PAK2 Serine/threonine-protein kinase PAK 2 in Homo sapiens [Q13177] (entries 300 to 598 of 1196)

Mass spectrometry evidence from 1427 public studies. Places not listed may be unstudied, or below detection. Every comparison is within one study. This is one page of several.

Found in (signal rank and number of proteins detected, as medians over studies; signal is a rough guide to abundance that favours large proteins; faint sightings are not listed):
- SUIT-2 cells — rank 490 of 2300 (2 studies, 470 to 510)
- prostate cancer cells — rank 870 of 7100 (3 studies, 360 to 2100)
- stem cell-derived islets — rank 710 of 4700 (1 study)
- RCC4 cells — rank 820 of 6300 (1 study)
- NCH82 cells — rank 530 of 2600 (1 study)
- SK-OV-3 cells — rank 650 of 3900 (5 studies, 460 to 990)
- HK-2 cells — rank 710 of 4600 (2 studies, 420 to 1000)
- trophectoderm-like cells — rank 970 of 8600 (1 study)
- RPMI-8226 cells — rank 730 of 4900 (3 studies, 480 to 750)
- U1 cells (Homo sapiens with Human immunodeficiency virus 1) — rank 840 of 6400 (1 study)
- gastric cancer cell lines — rank 910 of 7500 (1 study)
- SW48 cells — rank 610 of 3400 (1 study)
- Huh7 cells (Homo sapiens with MERS coronavirus) — rank 870 of 6900 (1 study)
- A673 cells — rank 810 of 5900 (2 studies, 710 to 900)
- PSN1 cells — rank 990 of 8900 (1 study)
- HFE cells — rank 430 of 1700 (1 study)
- urothelial tumor cells — rank 650 of 3700 (1 study)
- ECRF24 cells — rank 610 of 3300 (1 study)
- temporal lobe — rank 650 of 3800 (1 study)
- chronic lymphocytic leukemia cells — rank 660 of 3800 (3 studies, 340 to 880)
- T cells — rank 650 of 3700 (7 studies, 480 to 1100)
- monocyte-derived macrophages — rank 660 of 3900 (10 studies, middle half 540 to 1000)
- fibroblasts (Homo sapiens with Murine respirovirus) — rank 920 of 7300 (1 study)
- synovial membrane — rank 890 of 7000 (1 study)
- Hs 578T cells — rank 800 of 5600 (2 studies, 520 to 1100)
- K562 cells — rank 830 of 6000 (22 studies, middle half 720 to 1000)
- Caki-1 cells — rank 570 of 2800 (2 studies, 300 to 830)
- SCaBER cells — rank 790 of 5400 (1 study)
- dental pulp stem cells — rank 710 of 4400 (1 study)
- cancer-associated fibroblasts — rank 890 of 6700 (2 studies, 770 to 1000)
- peripheral blood leukemia cells — rank 820 of 5600 (3 studies, 670 to 830)
- 92-1 cells — rank 590 of 2900 (1 study)
- Huh7 cells (Homo sapiens with SARS coronavirus) — rank 880 of 6500 (1 study)
- NCI-H929 cells — rank 1000 of 8500 (1 study)
- HEK293A cells — rank 720 of 4400 (1 study)
- CD4+ T cells — rank 790 of 5200 (4 studies, 400 to 3200)
- LUHMES cells — rank 750 of 4700 (2 studies, 570 to 940)
- SK-MEL-2 cells — rank 890 of 6600 (1 study)
- BT-20 cells — rank 860 of 6000 (2 studies, 820 to 900)
- SK-N-SH cells (Homo sapiens with Japanese encephalitis virus) — rank 620 of 3200 (1 study)
- lymphoblastoid cells — rank 660 of 3600 (2 studies, 630 to 700)
- HPNE cells — rank 780 of 4900 (1 study)
- MO3.13 cells — rank 500 of 2000 (3 studies, 470 to 500)
- LS174T cells — rank 770 of 4700 (2 studies, 580 to 960)
- H1975 cells — rank 610 of 3000 (1 study)
- medulloblastoma — rank 980 of 7700 (2 studies, 660 to 1300)
- HMEC-1 cells — rank 650 of 3300 (1 study)
- BJ-5ta cells — rank 900 of 6400 (1 study)
- HPAC cells — rank 550 of 2400 (3 studies, 460 to 740)
- KGN cells — rank 720 of 4100 (3 studies, 420 to 990)
- BT-474 cells — rank 860 of 5800 (4 studies, 640 to 1000)
- testis — rank 860 of 5700 (1 study)
- H4 cells — rank 810 of 5100 (1 study)
- HEK293T cells (Homo sapiens with Human immunodeficiency virus 1) — rank 340 of 880 (1 study)
- Hs 766T cells — rank 560 of 2400 (2 studies, 500 to 610)
- KM12C cells — rank 940 of 6800 (1 study)
- iPSC-derived macrophages — rank 770 of 4500 (4 studies, 430 to 1100)
- BxPC-3 cells — rank 560 of 2400 (1 study)
- SNU-423 cells — rank 930 of 6600 (1 study)
- UMRC-2 cells — rank 560 of 2400 (1 study)
- cerebral organoids — rank 880 of 5700 (8 studies, middle half 660 to 1200)
- BEAS-2B cells — rank 830 of 5100 (2 studies, 700 to 960)
- DLD-1 cells — rank 720 of 3800 (9 studies, middle half 640 to 850)
- NCI-H23 cells — rank 860 of 5400 (2 studies, 660 to 1000)
- WI-38 cells — rank 590 of 2500 (1 study)
- fibroblasts (Homo sapiens with human cytomegalovirus) — rank 950 of 6600 (1 study)
- OE33 cells — rank 790 of 4600 (2 studies, 330 to 1300)
- T2 cells — rank 800 of 4700 (1 study)
- D283 Med cells — rank 1100 of 9600 (1 study)
- SK-N-SH cells (Homo sapiens with West Nile virus) — rank 670 of 3200 (1 study)
- U2OS cells — rank 850 of 5200 (18 studies, middle half 640 to 1100)
- hCMEC/D3 cells — rank 870 of 5500 (2 studies, 730 to 1000)
- H1792 cells — rank 630 of 2900 (1 study)
- OVCAR-3 cells — rank 1000 of 7300 (3 studies, 820 to 2000)
- SUM159PT cells — rank 880 of 5600 (5 studies, 570 to 1100)
- CD34+ bone marrow cells — rank 760 of 4100 (1 study)
- tumor pericytes — rank 880 of 5600 (1 study)
- podocytes — rank 610 of 2700 (2 studies, 530 to 690)
- MKN cells — rank 560 of 2200 (1 study)
- OV81.2 cells — rank 1000 of 7200 (1 study)
- neuroblastoma cells — rank 620 of 2700 (2 studies, 500 to 730)
- KYSE-270 cells — rank 1100 of 8300 (1 study)
- OKF6/TERT1 cells — rank 770 of 4100 (1 study)
- ERα-CALUX cells — rank 820 of 4700 (1 study)
- Caco-2 cells — rank 800 of 4500 (7 studies, 580 to 1700)
- breast cell lines — rank 580 of 2300 (1 study)
- NUGC-4 cells — rank 580 of 2300 (1 study)
- differentiated neural progenitor cells — rank 920 of 5900 (1 study)
- peripheral blood AML blasts — rank 890 of 5500 (1 study)
- RPE1 cells — rank 740 of 3800 (4 studies, 520 to 1200)
- renal proximal tubular epithelial cells — rank 1000 of 7500 (1 study)
- keratinocytes — rank 760 of 4000 (5 studies, 550 to 970)
- SK-N-SH cells — rank 690 of 3300 (1 study)
- bone marrow leukemic blasts — rank 560 of 2200 (1 study)
- cervical squamous cell carcinoma cells — rank 960 of 6300 (1 study)
- C-28/I2 cells — rank 740 of 3800 (1 study)
- blood platelets — rank 610 of 2600 (4 studies, 560 to 810)
- myoblasts (Homo sapiens with Zika virus) — rank 690 of 3300 (1 study)
- intermediate monocytes — rank 770 of 4100 (1 study)
- NT2 cells — rank 940 of 6100 (2 studies, 690 to 1200)
- HFF-1 cells (Homo sapiens with Human betaherpesvirus 5) — rank 860 of 5100 (1 study)
- glioblastoma stem cells — rank 710 of 3400 (1 study)
- AML cells — rank 930 of 5800 (4 studies, 310 to 1500)
- OVCAR-8 cells — rank 950 of 6000 (3 studies, 790 to 1200)
- hepatocyte-like cells — rank 700 of 3300 (1 study)
- triple-negative breast cancer cells — rank 580 of 2300 (1 study)
- TT cells — rank 1100 of 8100 (1 study)
- VCaP cells — rank 970 of 6300 (2 studies, 880 to 1100)
- OCI cells — rank 660 of 2900 (1 study)
- renal proximal tubular epithelial cells (Homo sapiens with BK polyomavirus) — rank 1100 of 7500 (1 study)
- endothelial colony forming cells — rank 1100 of 8300 (1 study)
- pancreatic cancer cells — rank 980 of 6300 (3 studies, 830 to 2600)
- iPSC-derived endothelial cells — rank 1000 of 6700 (1 study)
- umbilical vein endothelial cells — rank 790 of 4100 (6 studies, 330 to 1200)
- CD8+ T cells — rank 600 of 2400 (4 studies, 460 to 750)
- pancreatic duct-like organoids — rank 890 of 5200 (2 studies, 720 to 1100)
- ABC-1 cells — rank 710 of 3300 (1 study)
- SEM cells — rank 1100 of 8100 (1 study)
- iPSC-derived midbrain dopaminergic neurons — rank 1000 of 6800 (2 studies, 980 to 1100)
- liver sinusoidal endothelial cells — rank 1000 of 6800 (1 study)
- pancreatic ductal adenocarcinoma xenograft (Homo sapiens with Mus musculus) — rank 660 of 2800 (1 study)
- HT-29 cells — rank 1100 of 7100 (6 studies, 460 to 2100)
- myoblasts — rank 650 of 2700 (2 studies, 580 to 720)
- pancreatic stellate cells — rank 650 of 2600 (2 studies, 630 to 660)
- SK-BR-3 cells — rank 940 of 5600 (3 studies, 580 to 1900)
- leukocytes — rank 380 of 880 (1 study)
- brain microvascular endothelial cells — rank 890 of 4900 (5 studies, 680 to 1200)
- LNCaP cells — rank 900 of 5000 (8 studies, middle half 580 to 1100)
- skeletal muscle myotubes — rank 740 of 3400 (2 studies, 660 to 830)
- CD8+ CAR-T cells — rank 1000 of 6400 (1 study)
- H441 cells — rank 1100 of 7600 (3 studies, 700 to 1700)
- tumor-associated macrophages — rank 870 of 4700 (2 studies, 480 to 1300)
- CFPAC-1 cells — rank 600 of 2200 (2 studies, 570 to 630)
- Capan-2 cells — rank 630 of 2400 (3 studies, 530 to 820)
- MDA-MB-415 cells — rank 820 of 4000 (1 study)
- A549 cells — rank 1000 of 6200 (30 studies, middle half 900 to 1500)
- ovarian tumor — rank 1100 of 7300 (3 studies, 1000 to 1300)
- MEG-01 cells — rank 1100 of 7300 (2 studies, 1000 to 1200)
- BE(2)-C cells — rank 960 of 5400 (2 studies, 480 to 1400)
- white matter — rank 940 of 5200 (2 studies, 400 to 1500)
- H1688 cells — rank 610 of 2200 (1 study)
- VM-Cub-1 cells — rank 640 of 2400 (1 study)
- SNU-387 cells — rank 1000 of 6300 (2 studies, 870 to 1200)
- ARPE-19 cells — rank 1100 of 6600 (2 studies, 1000 to 1100)
- prostate cancer organoids — rank 1100 of 7100 (1 study)
- HGEK-16 gingival keratinocytes — rank 730 of 3100 (1 study)
- pericytes (Homo sapiens with Severe acute respiratory syndrome coronavirus 2) — rank 1100 of 6500 (1 study)
- HFF-1 cells — rank 900 of 4700 (4 studies, 720 to 1100)
- germinal vesicle oocytes — rank 1000 of 6000 (1 study)
- gingival fibroblasts (Homo sapiens with Human alphaherpesvirus 1) — rank 950 of 5200 (1 study)
- MDA-MB-468 cells — rank 1000 of 6200 (4 studies, 850 to 1200)
- nasal epithelium ALI culture — rank 860 of 4300 (1 study)
- 22Rv1 cells — rank 940 of 5100 (9 studies, middle half 650 to 1100)
- NT2-D1 cells — rank 920 of 4800 (1 study)
- ACH-3P cells — rank 680 of 2600 (1 study)
- Huh7 cells (Homo sapiens with Severe acute respiratory syndrome coronavirus 2) — rank 1000 of 5900 (2 studies, 460 to 1600)
- midbrain organoids — rank 880 of 4400 (2 studies, 220 to 1500)
- iPSC-derived astrocytes — rank 1100 of 6800 (4 studies, 850 to 3900)
- lung microvascular endothelial cells — rank 900 of 4600 (1 study)
- A1847 cells — rank 890 of 4400 (1 study)
- 143B cells — rank 900 of 4500 (1 study)
- T24 cells — rank 890 of 4400 (4 studies, 550 to 1300)
- C1R cells — rank 640 of 2200 (1 study)
- WM239A cells — rank 1100 of 7200 (1 study)
- SCC61 cells — rank 770 of 3300 (1 study)
- coronary artery endothelial cells — rank 840 of 3900 (4 studies, 450 to 910)
- NCI-H292 cells — rank 1000 of 6000 (1 study)
- SQ20B cells — rank 760 of 3200 (1 study)
- SW1463 cells — rank 1200 of 8600 (1 study)
- HEK293 cells — rank 1000 of 5900 (48 studies, middle half 830 to 1300)
- enteroids — rank 1100 of 6300 (1 study)
- CD8+ T cell clones — rank 720 of 2800 (1 study)
- NUGC cells — rank 640 of 2200 (1 study)
- H460 cells — rank 1100 of 6500 (1 study)
- HGEK-16 gingival keratinocytes (Homo sapiens with Aggregatibacter aphrophilus) — rank 780 of 3300 (1 study)
- induced pluripotent stem cells — rank 1200 of 7200 (19 studies, middle half 1000 to 1400)
- bone marrow mesenchymal stem cells — rank 860 of 4000 (3 studies, 650 to 1100)
- epithelial cells — rank 730 of 2900 (1 study)
- lung — rank 870 of 4000 (8 studies, middle half 780 to 1400)
- A549-hACE2 cells (Homo sapiens with Severe acute respiratory syndrome coronavirus 2) — rank 1100 of 6700 (1 study)
- Hep3B2.1-7 cells — rank 1100 of 6600 (1 study)
- Flp-In 293 cells — rank 1200 of 7700 (1 study)
- HEK293 Flp-In cells — rank 1300 of 8400 (1 study)
- dermal fibroblasts — rank 1000 of 5300 (10 studies, middle half 790 to 1300)
- skin fibroblasts — rank 880 of 4100 (9 studies, middle half 670 to 1100)
- lung tumor — rank 950 of 4700 (5 studies, 480 to 2500)
- VL-17A cells — rank 1100 of 6100 (1 study)
- brain — rank 990 of 5100 (3 studies, 760 to 2000)
- SK-MEL-147 cells — rank 1200 of 8000 (1 study)
- RD cells — rank 1200 of 7700 (2 studies, 1100 to 1400)
- melanoma tumor — rank 730 of 2700 (1 study)
- olfactory neuroepithelial cells — rank 760 of 2900 (1 study)
- HepAD38 cells — rank 930 of 4400 (1 study)
- HBEC3-KT cells — rank 960 of 4600 (1 study)
- organotypic epidermis — rank 1100 of 6700 (1 study)
- A2780 cells — rank 1200 of 7300 (3 studies, 610 to 1300)
- Burkitt lymphoma tumor — rank 980 of 4900 (1 study)
- HFFF-TERT fibroblasts (Homo sapiens with Human betaherpesvirus 5) — rank 1200 of 7000 (2 studies, 750 to 1600)
- BLM cells — rank 1200 of 7700 (1 study)
- 1BR3-hTERT cells — rank 1200 of 7400 (1 study)
- HepG2 cells — rank 1100 of 6000 (20 studies, middle half 790 to 1400)
- kidney tubulointerstitium — rank 1200 of 6800 (1 study)
- nasal epithelium ALI culture (Homo sapiens with Severe acute respiratory syndrome coronavirus 2) — rank 930 of 4300 (1 study)
- colon goblet cells — rank 1200 of 6800 (1 study)
- frontal lobe — rank 780 of 3000 (1 study)
- HFF-1 cells (Homo sapiens with Monkeypox virus) — rank 790 of 3000 (1 study)
- A549-hACE2 cells — rank 1200 of 6700 (1 study)
- right atrium — rank 1000 of 5200 (2 studies, 830 to 1200)
- bone marrow mesenchymal stromal cells — rank 1000 of 4800 (2 studies, 770 to 1200)
- CHLA-266 cells — rank 750 of 2700 (1 study)
- intestinal organoid monolayers (Homo sapiens with microbial community) — rank 1100 of 6300 (1 study)
- Tig120 fibroblasts — rank 840 of 3500 (1 study)
- breast — rank 1100 of 5900 (3 studies, 1000 to 1800)
- imBMEP-A cells — rank 850 of 3500 (1 study)
- PC-3 and PC-3M cells — rank 740 of 2600 (1 study)
- HGEK-16 gingival keratinocytes (Homo sapiens with Aggregatibacter aphrophilus with Aggregatibacter actinomycetemcomitans) — rank 830 of 3300 (1 study)
- Calu-3 cells — rank 1200 of 7400 (2 studies, 1000 to 1500)
- patient-derived tumoroids — rank 1200 of 6600 (1 study)
- colon cancer cells — rank 1100 of 6100 (1 study)
- hepatic progenitor cells — rank 840 of 3400 (1 study)
- endometrial stromal cells — rank 520 of 1300 (1 study)
- BPH1 cells — rank 580 of 1600 (1 study)
- pericytes (Homo sapiens with Human immunodeficiency virus 1 with Severe acute respiratory syndrome coronavirus 2) — rank 1200 of 6500 (1 study)
- iPSC-derived cardiac cells — rank 1200 of 6800 (1 study)
- MCF10A cells — rank 860 of 3400 (11 studies, middle half 560 to 1200)
- medulloblastoma tumor — rank 1300 of 8300 (1 study)
- HD-MB03 cells — rank 970 of 4300 (2 studies, 870 to 1100)
- metastatic pancreatic ductal adenocarcinoma tumor — rank 1200 of 7000 (1 study)
- A375 cells — rank 1100 of 5800 (15 studies, middle half 860 to 1200)
- A549-ACE2 cells (Homo sapiens with Severe acute respiratory syndrome-related coronavirus) — rank 1100 of 5700 (1 study)
- A549-ACE2 cells — rank 1100 of 5700 (3 studies, 950 to 1800)
- pancreatic neuroendocrine neoplasm — rank 1200 of 7000 (1 study)
- subcutaneous adipose tissue — rank 1000 of 4800 (2 studies, 970 to 1100)
- A549 cells (Homo sapiens with Severe acute respiratory syndrome coronavirus 2) — rank 950 of 4100 (4 studies, 790 to 1300)
- bone marrow plasma cells — rank 1100 of 4900 (2 studies, 750 to 1400)
- SU.86.86 cells — rank 1300 of 7900 (1 study)
- A549 cells (Homo sapiens with Influenza B virus) — rank 1100 of 5300 (1 study)
- MKL-1 cells (Homo sapiens with Merkel cell polyomavirus) — rank 940 of 3900 (1 study)
- stem cell-derived cerebral organoids — rank 1100 of 5600 (1 study)
- bone marrow — rank 940 of 3800 (2 studies, 430 to 1400)
- synovial fibroblasts — rank 960 of 4100 (2 studies, 830 to 1100)
- intestinal epithelial cell monolayers — rank 1100 of 5500 (1 study)
- cardiac fibroblasts — rank 860 of 3200 (2 studies, 730 to 980)
- circulating osteoprogenitor cells — rank 810 of 2900 (1 study)
- jejunal enterocytes — rank 1200 of 6200 (1 study)
- diffuse intrinsic pontine glioma cells — rank 780 of 2600 (1 study)
- pancreatic tumor — rank 1100 of 5100 (4 studies, 720 to 1700)
- heart left ventricle — rank 1100 of 5500 (3 studies, 1100 to 1900)
- skeletal muscle organoids — rank 460 of 920 (1 study)
- NCI-H660 cells — rank 1500 of 9500 (1 study)
- stem cell-derived cardiomyocyte aggregates — rank 970 of 4000 (1 study)
- iPSC-derived podocytes — rank 900 of 3400 (1 study)
- bone marrow stromal cells — rank 820 of 2800 (2 studies, 680 to 970)
- pancreatic stroma — rank 1100 of 5300 (1 study)
- NCI-H2030 cells — rank 1200 of 5600 (2 studies, 960 to 1400)
- JSQ-3 cells — rank 890 of 3300 (1 study)
- astrocytes — rank 990 of 4000 (3 studies, 780 to 1600)
- sperm — rank 1100 of 5000 (3 studies, 1000 to 4200)
- PeTa cells — rank 950 of 3700 (1 study)
- prefrontal cortex — rank 1100 of 5100 (2 studies, 650 to 1600)
- MDA-MB-435 cells — rank 710 of 2000 (1 study)
- IMR-32 cells — rank 890 of 3200 (1 study)
- reticulocytes — rank 540 of 1200 (1 study)
- U-87 MG cells — rank 1100 of 5200 (4 studies, 570 to 1700)
- A549-ACE2 cells (Homo sapiens with Severe acute respiratory syndrome coronavirus 2) — rank 1200 of 5700 (3 studies, 900 to 1600)
- colorectal tumor — rank 1000 of 4000 (5 studies, 740 to 1900)
- valve interstitial cells — rank 1400 of 7600 (1 study)
- AGS cells — rank 1200 of 5300 (3 studies, 900 to 1400)
- colon organoids — rank 920 of 3300 (3 studies, 630 to 960)
- NCI-H1568 cells — rank 1400 of 7200 (1 study)
- AMO-1 cells — rank 1000 of 3900 (2 studies, 530 to 1500)
- HMy2.C1R cells — rank 1400 of 7700 (1 study)
- foreskin fibroblasts — rank 880 of 3000 (3 studies, 540 to 1200)
- neuroepithelial stem cells — rank 920 of 3200 (1 study)
- hippocampus — rank 1100 of 4200 (3 studies, 860 to 3200)
- hippocampal graft (Homo sapiens with Mus musculus) — rank 1400 of 7600 (1 study)
- liver metastasis — rank 1400 of 7000 (1 study)
- SGBS preadipocytes — rank 830 of 2600 (1 study)
- bronchoalveolar lavage fluid — rank 720 of 2000 (3 studies, 690 to 880)
- H9 embryonic stem cells — rank 1100 of 4600 (1 study)
- nasal mucosa — rank 1000 of 4000 (1 study)
- adipocytes — rank 1000 of 3700 (2 studies, 830 to 1200)
- 2-cell embryo — rank 1300 of 6100 (1 study)
- Expi293F cells — rank 960 of 3400 (1 study)
- LN-229 cells — rank 890 of 2900 (1 study)
- 451Lu cells — rank 1100 of 4000 (1 study)
- EA.hy926 cells — rank 1500 of 7900 (2 studies, 1300 to 1700)
- skin mast cells — rank 910 of 2900 (1 study)
- liver spheroids — rank 1300 of 5900 (1 study)
- HEK293T cells — rank 1200 of 5300 (44 studies, middle half 890 to 1500)
- hTERT-BJ-5ta fibroblasts — rank 810 of 2300 (1 study)
- iPSC-derived midbrain progenitor cells — rank 1400 of 6700 (1 study)
- bone marrow reticulocytes — rank 710 of 1700 (1 study)
- lateral ganglionic eminence — rank 470 of 770 (1 study)
- Hs68 cells — rank 580 of 1200 (1 study)
- WaGa cells (Homo sapiens with Merkel cell polyomavirus) — rank 1100 of 4200 (1 study)
- macrophages — rank 1000 of 3600 (2 studies, 680 to 1400)
- skin organoid epidermis — rank 1400 of 7100 (1 study)
- left atrium — rank 1200 of 5300 (1 study)